Title: Homo sapiens ZMAT3 – Zinc finger matrin-type protein 3

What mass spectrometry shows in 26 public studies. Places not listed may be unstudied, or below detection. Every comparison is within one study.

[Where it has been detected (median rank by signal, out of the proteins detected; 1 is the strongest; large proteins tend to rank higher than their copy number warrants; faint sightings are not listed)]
endothelial colony forming cells [#2300 of 8300 (1 study)]
dermal fibroblasts [#3400 of 5900 (1 study)]
lentoid bodies [#4400 of 8700 (1 study)]
RC-K8 cells [#4300 of 7800 (1 study)]
OCI-Ly1 cells [#5500 of 7900 (1 study)]
SK-MEL-28 cells [#6700 of 11000 (1 study)]
LS180 cells [#7000 of 11000 (1 study)]

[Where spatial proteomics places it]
nucleus [NCI-H1975 cells, NCI-H2009 cells, NCI-H727 cells]
ribosome and other large protein complexes (UniProt gives nucleus and nucleolus) [A549 cells]
ribosome and protein complexes (UniProt gives nucleus and nucleolus) [A549 cells]

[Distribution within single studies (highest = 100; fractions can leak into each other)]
HCC1569 cells 100, SK-BR-3 cells 68, BT-549 cells 62, HCC1937 cells 59, down to HCC1187 cells 33
BT-20 cells 100, CAL-51 cells 97, HCC1143 cells 90, T47D cells 78, down to HCC1419 cells 37

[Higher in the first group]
human A375 melanoma cells | vemurafenib (24 h) vs untreated | 1.5x (n=3)
primary B cells isolated from human peripheral blood and cultured | EBV infection (2 days) vs uninfected | 1.5x (n=3)
primary B cells isolated from human peripheral blood and cultured | EBV infection (4 days) vs uninfected | 1.5x (n=3)
primary B cells isolated from human peripheral blood and cultured | EBV infection (7 days) vs uninfected | 2x (n=3)
primary B cells isolated from human peripheral blood and cultured | EBV infection (14 days) vs uninfected | 2x (n=3)
primary B cells isolated from human peripheral blood and cultured | EBV infection (28 days) vs uninfected | 2.7x (n=3)
embryoid bodies differentiated from human H9 embryonic stem cells vs human H9 embryonic stem cells | embryoid body differentiation vs undifferentiated stem cells | 1.4x (n=3)
human HEK293T cells | chronic heat stress 39 °C for 1 day vs 37 °C, wild type | 2x (n=3)
human HEK293T cells | chronic heat stress 39 °C for 4 days vs 37 °C, Hsp90α knockout | 2.2x (n=3)
human HEK293T cells | chronic heat stress 39 °C for 1 day vs 37 °C, Hsp90β knockout | 1.8x (n=3)
human HEK293T cells | chronic heat stress 39 °C for 4 days vs 37 °C, Hsp90β knockout | 2.6x (n=3)
human HFFF-TERT fibroblasts | MG132 (from 2 h after infection) vs no MG132, in vaccinia virus infection at 12 h | 1.9x (n=3)
proliferative early-passage human IMR90 lung fibroblasts | Inflachromene (5 days) vs untreated | 2.8x (n=3)
proliferative early-passage human IMR90 lung fibroblasts | DMAG-17 (3 days) vs untreated | 2x (n=3)
proliferative early-passage human IMR90 lung fibroblasts | serum starvation (0.01% FBS, 1 day) vs complete medium | 1.9x (n=3)
human IMR90 lung fibroblasts | replicative senescent vs proliferative cells | 1.6x (n=4)
human IMR90 lung fibroblasts | replicative senescence vs proliferative cells | 1.9x (n=4)
human IMR90 lung fibroblasts | 8 uM Bortezomib (4 h) vs untreated, proliferative cells | 1.6x (n=4)
human IMR90 lung fibroblasts | 8 uM Bortezomib (4 h) vs untreated, senescent cells | 1.7x (n=4)
human Ff-I01 iPSCs differentiated into hepatocyte-like cells in 2D culture | day 7 of differentiation vs day 0 iPSCs | 2.4x (n=3)
human Ff-I01 iPSCs differentiated into hepatocyte-like cells in 2D culture | day 9 of differentiation vs day 0 iPSCs | 3.1x (n=3)
human Ff-I01 iPSCs differentiated into hepatocyte-like cells in 2D culture | day 11 of differentiation vs day 0 iPSCs | 2.6x (n=3)
human Ff-I01 iPSCs differentiated into hepatocyte-like cells in 2D culture | day 13 of differentiation vs day 0 iPSCs | 1.9x (n=3)
Mel-167 circulating melanoma tumor cell line with doxycycline-inducible CTTN shRNA | doxycycline-induced CTTN knockdown vs uninduced | 2.6x (n=3)
human MEL202 uveal melanoma cells with SF3B1 R625G mutation | talazoparib (50 nM, 48 h) vs DMSO | 1.6x (n=3)
human PANC-1 pancreatic cancer cells | RMC-7977 (168 h) vs DMSO | 1.8x (n=3)
human RC-K8 lymphoma cell clones | ZNF217 knockout vs wild type | 1.6x (n=4)
in vitro differentiated human SGBS adipocytes | 10 µM TBBPA vs DMSO (8 days) | 2.8x (n=4)

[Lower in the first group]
human ASC/TERT1 adipose-derived mesenchymal stem cells carrying an empty vector | osteogenic induction for 14 days vs growth medium (day 0), mock control cells | 2.9x (n=3)
FACS-sorted erythroid cells from in vitro differentiation of human CD34+ hematopoietic stem and progenitor cells | polychromatophilic stage vs late basophilic stage | 2.3x (n=4)
human HepG2 hepatoma cells | diclofenac plus interleukin-6 vs interleukin-6 alone | 1.9x (n=3)
human induced pluripotent stem cells 201B7 vs human dermal fibroblasts HDF1388 in culture | iPSC 201B7 vs parental dermal fibroblasts | quantified only in Fibroblasts (n=3)
human ReNcell neural stem cells differentiated into neurons | day 3 vs day 0 of neuronal induction, 2D culture | 2x (n=2)
human ReNcell neural stem cells differentiated into neurons | day 18 vs day 0 of neuronal induction, 3D culture | 1.5x (n=2)

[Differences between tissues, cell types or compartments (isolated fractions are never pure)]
Homo sapiens CD4+ T cells | nucleus vs cytosol, resting cells | 2.4x higher (n=3)